== Secreted proteins in serum-free conditioned medium of human CYLD cutaneous syndrome keratinocytes (rows 1–230 of 1151) ==

Primary keratinocytes from people with CYLD cutaneous syndrome carried a lentiviral non-targeting control shRNA. They were switched to serum-free medium, and the conditioned medium was collected, concentrated and precipitated. The proteins were then analysed by label-free DIA mass spectrometry.

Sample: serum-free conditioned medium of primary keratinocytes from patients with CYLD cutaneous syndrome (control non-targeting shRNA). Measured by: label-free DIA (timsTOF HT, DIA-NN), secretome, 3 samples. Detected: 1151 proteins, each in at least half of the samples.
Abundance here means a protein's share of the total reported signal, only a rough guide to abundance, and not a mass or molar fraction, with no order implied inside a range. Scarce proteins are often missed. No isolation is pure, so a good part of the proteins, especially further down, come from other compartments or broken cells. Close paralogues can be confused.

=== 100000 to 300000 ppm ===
Gene name	Protein	Annotated in
THBS1	Thrombospondin-1	secreted and cell surface

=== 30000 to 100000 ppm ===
Symbol	Name	Annotated in
FN1	Fibronectin	secreted and extracellular space
IGFBP5	Insulin-like growth factor-binding protein 5	secreted and cytoplasm
IGFBP7	Insulin-like growth factor-binding protein 7	secreted

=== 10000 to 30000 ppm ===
Symbol	Description	Annotated in
ACTB/ACTG1	Actin, cytoplasmic 1	cytoplasm and cytoskeleton
ADAMTS1	A disintegrin and metalloproteinase with thrombospondin motifs 1	secreted and extracellular space
CTSB	Cathepsin B	lysosome and melanosome
EFEMP1	EGF-containing fibulin-like extracellular matrix protein 1	secreted and extracellular space
SERPINE1	Plasminogen activator inhibitor 1	secreted
SPARC	SPARC	secreted and extracellular space

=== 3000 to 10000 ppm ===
Symbol	Description	Annotated in
ACTBL2	Beta-actin-like protein 2	cytoplasm and cytoskeleton
ACTN4	Alpha-actinin-4	nucleus and cytoplasm
AGRN	Agrin	secreted and extracellular space
ANXA2	Annexin A2	secreted and extracellular space
APOE	Apolipoprotein E	secreted and extracellular space
B2M	Beta-2-microglobulin	secreted and cell surface
C1R	Complement C1r subcomponent	secreted and cell surface
C1S	Complement C1s subcomponent	secreted and cell surface
C3	Complement C3	secreted and cell surface
CCN1	CCN family member 1	secreted
CLSTN1	Calsyntenin-1	postsynaptic cell membrane and endoplasmic reticulum
COL4A2	Collagen alpha-2(IV) chain	secreted and extracellular space
COL6A1	Collagen alpha-1(VI) chain	secreted and extracellular space
CPE	Carboxypeptidase E	cytoplasmic vesicle and secretory vesicle
CSPG4	Chondroitin sulfate proteoglycan 4	cell membrane and apical cell membrane
CTSD	Cathepsin D	lysosome and melanosome
DKK3	Dickkopf-related protein 3	secreted
DSC3	Desmocollin-3	cell membrane and cell junction
ENO1	Alpha-enolase	cytoplasm and cell membrane
FBLN1	Fibulin-1	secreted and extracellular space
FLNA	Filamin-A	cytoplasm and cell cortex
FST	Follistatin	secreted and nucleus
GALNT2	Polypeptide N-acetylgalactosaminyltransferase 2	Golgi and secreted
GAS6	Growth arrest-specific protein 6	secreted
H2AC21	Histone H2A type 2-B	nucleus and chromosome
H2BC21	Histone H2B type 2-E	nucleus and chromosome
H3C1/H3C15	Histone H3.1	nucleus and chromosome
HSPG2	Basement membrane-specific heparan sulfate proteoglycan core protein	secreted and extracellular space
INHBA	Inhibin beta A chain	secreted
KRT16	Keratin, type I cytoskeletal 16	
KRT17	Keratin, type I cytoskeletal 17	cytoplasm
KRT5	Keratin, type II cytoskeletal 5	cytoplasm
KRT6A	Keratin, type II cytoskeletal 6A	
KRT6B	Keratin, type II cytoskeletal 6B	
LGALS3BP	Galectin-3-binding protein	secreted and extracellular space
LOXL2	Lysyl oxidase homolog 2	secreted and extracellular space
PLOD1	Procollagen-lysine,2-oxoglutarate 5-dioxygenase 1	rough endoplasmic reticulum membrane
POSTN	Periostin	Golgi and secreted
TINAGL1	Tubulointerstitial nephritis antigen-like	secreted
TKT	Transketolase	
TNC	Tenascin	secreted and extracellular space

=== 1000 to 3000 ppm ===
Gene name	Name	Annotated in
ALDOA	Fructose-bisphosphate aldolase A	cytoplasm and myofibril
ANXA3	Annexin A3	
APP	Amyloid-beta precursor protein	cell membrane and membrane
CALR	Calreticulin	endoplasmic reticulum and cytoplasm
CCN2	CCN family member 2	secreted and extracellular space
CDH3	Cadherin-3	cell membrane
COL12A1	Collagen alpha-1(XII) chain	secreted and extracellular space
COL1A2	Collagen alpha-2(I) chain	secreted and extracellular space
COL6A2	Collagen alpha-2(VI) chain	secreted and extracellular space
CPA4	Carboxypeptidase A4	secreted
CST3	Cystatin-C	secreted
CTSZ	Cathepsin Z	lysosome
CXCL14	C-X-C motif chemokine 14	secreted
DAG1	Dystroglycan 1	secreted and extracellular space
DSP	Desmoplakin	cell junction and desmosome
EEF1A1/EEF1A1P5	Elongation factor 1-alpha 1	cytoplasm and nucleus
EFNA1	Ephrin-A1	cell membrane and secreted
FAM3C	Protein FAM3C	secreted and cytoplasmic vesicle
FAT1	Protocadherin Fat 1	cell membrane and nucleus
FSTL1	Follistatin-related protein 1	secreted
FTH1	Ferritin heavy chain	cytoplasm and lysosome
GAPDH	Glyceraldehyde-3-phosphate dehydrogenase	cytoplasm and cytosol
GPC1	Glypican-1	cell membrane and endosome
GSN	Gelsolin	cytoplasm and cytoskeleton
H3-7	Histone H3-7	nucleus and chromosome
H4C1	Histone H4	nucleus and chromosome
HNRNPA1	Heterogeneous nuclear ribonucleoprotein A1	nucleus and cytoplasm
HSPA5	Endoplasmic reticulum chaperone BiP	endoplasmic reticulum and melanosome
HSPA8	Heat shock cognate 71 kDa protein	cytoplasm and melanosome
HSPB1	Heat shock protein beta-1	cytoplasm and nucleus
ITGA3	Integrin alpha-3	cell membrane and cell projection
ITGB1	Integrin beta-1	cell membrane and cell projection
KLK10	Kallikrein-10	secreted
KLK5	Kallikrein-5	secreted
KRT14	Keratin, type I cytoskeletal 14	cytoplasm and nucleus
KRT75	Keratin, type II cytoskeletal 75	
LAMA3	Laminin subunit alpha-3	secreted and extracellular space
LAMA5	Laminin subunit alpha-5	secreted and extracellular space
LAMC2	Laminin subunit gamma-2	secreted and extracellular space
LCP1	Plastin-2	cytoplasm and cytoskeleton
LDHA	L-lactate dehydrogenase A chain	cytoplasm
LDHB	L-lactate dehydrogenase B chain	cytoplasm and mitochondrion
LMNA	Prelamin-A/C	nucleus and nucleoplasm
LSR	Lipolysis-stimulated lipoprotein receptor	cell membrane and cell junction
MDH1	Malate dehydrogenase, cytoplasmic	cytoplasm and cytosol
MET	Hepatocyte growth factor receptor	membrane and secreted
MMP2	72 kDa type IV collagenase	secreted and extracellular space
MSN	Moesin	cell membrane and cytoplasm
MYH9	Myosin-9	cytoplasm and cytoskeleton
NID1	Nidogen-1	secreted and extracellular space
NME2	Nucleoside diphosphate kinase B	cytoplasm and cell projection
NUCB1	Nucleobindin-1	Golgi and cytoplasm
P4HB	Protein disulfide-isomerase	endoplasmic reticulum and melanosome
PAM	Peptidyl-glycine alpha-amidating monooxygenase	cytoplasmic vesicle and secretory vesicle membrane
PAMR1	Inactive serine protease PAMR1	secreted
PDIA3	Protein disulfide-isomerase A3	endoplasmic reticulum and melanosome
PEBP1	Phosphatidylethanolamine-binding protein 1	cytoplasm
PPIB	Peptidyl-prolyl cis-trans isomerase B	virion and endoplasmic reticulum
PRDX1	Peroxiredoxin-1	cytoplasm and melanosome
PTGFRN	Prostaglandin F2 receptor negative regulator	endoplasmic reticulum and Golgi
PTPRK	Receptor-type tyrosine-protein phosphatase kappa	cell junction and adherens junction
RPS27A	Ubiquitin-ribosomal protein eS31 fusion protein	cytoplasm and nucleus
SEMA3C	Semaphorin-3C	secreted
SERPINA3	Alpha-1-antichymotrypsin	secreted
SOD2	Superoxide dismutase [Mn], mitochondrial	mitochondrion
SSBP1	Single-stranded DNA-binding protein, mitochondrial	mitochondrion
TAGLN	Transgelin	cytoplasm
TGFB2	Transforming growth factor beta-2 proprotein	secreted and extracellular space
TIMP2	Metalloproteinase inhibitor 2	secreted
TPI1	Triosephosphate isomerase	cytoplasm
TUBA1B/TUBA1A	Tubulin alpha-1B chain	cytoplasm and cytoskeleton
TUBA4A	Tubulin alpha-4A chain	cytoplasm and cytoskeleton
VWA1	von Willebrand factor A domain-containing protein 1	secreted and extracellular space

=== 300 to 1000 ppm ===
Symbol	Protein name	Annotated in
ANOS1	Anosmin-1	cell membrane and secreted
ANXA1	Annexin A1	nucleus and cytoplasm
ATP1A1	Sodium/potassium-transporting ATPase subunit alpha-1	cell membrane and basolateral cell membrane
B4GALT1	Beta-1,4-galactosyltransferase 1	Golgi and cell membrane
BGN	Biglycan	secreted and extracellular space
BSG	Basigin	melanosome and cell membrane
CALD1	Caldesmon	cytoplasm and cytoskeleton
CALML5	Calmodulin-like protein 5	
CALU	Calumenin	endoplasmic reticulum and Golgi
CAV1	Caveolin-1	Golgi and cell membrane
CD9	CD9 antigen	cell membrane and membrane
CDH1	Cadherin-1	cell junction and adherens junction
CDH13	Cadherin-13	cell membrane and cytoplasm
CFB	Complement factor B	secreted and cell surface
CFI	Complement factor I	secreted and extracellular space
CFL1	Cofilin-1	nucleus and cytoplasm
CHI3L1	Chitinase-3-like protein 1	secreted and extracellular space
CLSTN2	Calsyntenin-2	postsynaptic cell membrane and endoplasmic reticulum
COL16A1	Collagen alpha-1(XVI) chain	secreted and extracellular space
COL18A1	Collagen alpha-1(XVIII) chain	secreted and extracellular space
COL5A1	Collagen alpha-1(V) chain	secreted and extracellular space
COL5A2	Collagen alpha-2(V) chain	secreted and extracellular space
COL7A1	Collagen alpha-1(VII) chain	secreted and extracellular space
CRISPLD1	Cysteine-rich secretory protein LCCL domain-containing 1	secreted
CTSC	Dipeptidyl peptidase 1	lysosome
DCD	Dermcidin	secreted and membrane
DLD	Dihydrolipoyl dehydrogenase, mitochondrial	mitochondrion and nucleus
DLL1	Delta-like protein 1	apical cell membrane and cell junction
DNASE2	Deoxyribonuclease-2-alpha	lysosome
DPYSL2	Dihydropyrimidinase-related protein 2	cytoplasm and cytosol
EDIL3	EGF-like repeat and discoidin I-like domain-containing protein 3	secreted
EEF1G	Elongation factor 1-gamma	
EEF2	Elongation factor 2	cytoplasm and nucleus
FABP5	Fatty acid-binding protein 5	cytoplasm and nucleus
FBN1	Fibrillin-1	secreted and extracellular space
FKBP1A	Peptidyl-prolyl cis-trans isomerase FKBP1A	cytoplasm and cytosol
FLNB	Filamin-B	cytoplasm and cell cortex
GDI2	Rab GDP dissociation inhibitor beta	cytoplasm and membrane
GGH	Gamma-glutamyl hydrolase	secreted and extracellular space
GOT2	Aspartate aminotransferase, mitochondrial	mitochondrion and cell membrane
GPC4	Glypican-4	cell membrane and secreted
GPI	Glucose-6-phosphate isomerase	cytoplasm and secreted
H2BC12L	Histone H2B type F-S	nucleus and chromosome
HEXA	Beta-hexosaminidase subunit alpha	lysosome
HLA-A	HLA class I histocompatibility antigen, A alpha chain	cell membrane and endoplasmic reticulum
HNRNPA2B1	Heterogeneous nuclear ribonucleoproteins A2/B1	nucleus and nucleoplasm
HRNR	Hornerin	cytoplasmic granule
HSP90AA1	Heat shock protein HSP 90-alpha	nucleus and cytoplasm
HSP90AB1	Heat shock protein HSP 90-beta	cytoplasm and melanosome
HSP90B1	Endoplasmin	endoplasmic reticulum and sarcoplasmic reticulum lumen
HSPA1A/HSPA1B	Heat shock 70 kDa protein 1A	cytoplasm and nucleus
HTRA1	Serine protease HTRA1	cell membrane and secreted
IGFBP2	Insulin-like growth factor-binding protein 2	secreted
IGLL5	Immunoglobulin lambda-like polypeptide 5	secreted
ITGAV	Integrin alpha-V	cell membrane and cell junction
ITGB4	Integrin beta-4	cell membrane and cell junction
ITGB6	Integrin beta-6	cell membrane and cell junction
KRT7	Keratin, type II cytoskeletal 7	cytoplasm
KRT8	Keratin, type II cytoskeletal 8	cytoplasm and nucleus
LAMA1	Laminin subunit alpha-1	secreted and extracellular space
LAMB1	Laminin subunit beta-1	secreted and extracellular space
LAMB3	Laminin subunit beta-3	secreted and extracellular space
LAMC1	Laminin subunit gamma-1	secreted and extracellular space
LDLR	Low-density lipoprotein receptor	cell membrane and membrane
MFGE8	Lactadherin	membrane and secreted
MVP	Major vault protein	cytoplasm and nucleus
MXRA5	Matrix-remodeling-associated protein 5	secreted
MYL6	Myosin light polypeptide 6	
NPM1	Nucleophosmin	nucleus and nucleolus
PARK7	Parkinson disease protein 7	cell membrane and cytoplasm
PCSK9	Proprotein convertase subtilisin/kexin type 9	cytoplasm and secreted
PFN1	Profilin-1	cytoplasm and cytoskeleton
PLAU	Urokinase-type plasminogen activator	secreted
PLXDC2	Plexin domain-containing protein 2	membrane
PPIA	Peptidyl-prolyl cis-trans isomerase A	cytoplasm and secreted
PRDX2	Peroxiredoxin-2	cytoplasm
PROS1	Vitamin K-dependent protein S	secreted
PRSS23	Serine protease 23	secreted
PSG4	Pregnancy-specific beta-1-glycoprotein 4	secreted
PSMA2	Proteasome subunit alpha type-2	cytoplasm and nucleus
PSMA6	Proteasome subunit alpha type-6	cytoplasm and nucleus
PTK7	Inactive tyrosine-protein kinase 7	membrane and cell junction
PTPRF	Receptor-type tyrosine-protein phosphatase F	membrane
PXDN	Peroxidasin homolog	secreted and extracellular space
QSOX1	Sulfhydryl oxidase 1	Golgi and secreted
RPL22	Large ribosomal subunit protein eL22	cytoplasm
RPS9	Small ribosomal subunit protein uS4	cytoplasm and nucleus
SEMA3F	Semaphorin-3F	secreted
SERPINA5	Plasma serine protease inhibitor	secreted and extracellular space
SERPINE2	Glia-derived nexin	secreted and extracellular space
SERPINH1	Serpin H1	endoplasmic reticulum
SFRP1	Secreted frizzled-related protein 1	secreted
SIRPA	Tyrosine-protein phosphatase non-receptor type substrate 1	membrane
SOD1	Superoxide dismutase [Cu-Zn]	cytoplasm and nucleus
SUMO2	Small ubiquitin-related modifier 2	nucleus and pml body
TIMP3	Metalloproteinase inhibitor 3	secreted and extracellular space
TPM1	Tropomyosin alpha-1 chain	cytoplasm and cytoskeleton
TPM3	Tropomyosin alpha-3 chain	cytoplasm and cytoskeleton
TUBB	Tubulin beta chain	cytoplasm and cytoskeleton
TXNDC5	Thioredoxin domain-containing protein 5	endoplasmic reticulum
UBE2V1	Ubiquitin-conjugating enzyme E2 variant 1	nucleus
VCAN	Versican core protein	secreted and extracellular space
VCL	Vinculin	cell membrane and cell junction
VCP	Transitional endoplasmic reticulum ATPase	cytoplasm and cytosol
YWHAG	14-3-3 protein gamma	cytoplasm and cytosol
YWHAZ	14-3-3 protein zeta/delta	cytoplasm and melanosome

Classically secreted matrix and growth-factor-regulating proteins lead the list, including thrombospondin-1, IGFBP7, IGFBP5, fibronectin and SPARC. Cytoplasmic proteins and histones are also present, probably from cell lysis or vesicles. Periostin and type VI collagen hint that some non-keratinocyte cells may be present in the primary culture.